Title: Mus musculus Stmp1 Short transmembrane mitochondrial protein 1

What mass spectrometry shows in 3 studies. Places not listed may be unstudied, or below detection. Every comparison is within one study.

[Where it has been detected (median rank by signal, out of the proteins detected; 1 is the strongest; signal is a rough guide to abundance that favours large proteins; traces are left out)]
- heart left ventricle | no. 1900 of 4200 (1 study)
- NIH-3T3 cells | no. 2700 of 5700 (1 study)

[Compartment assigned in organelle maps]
- mitochondrion | liver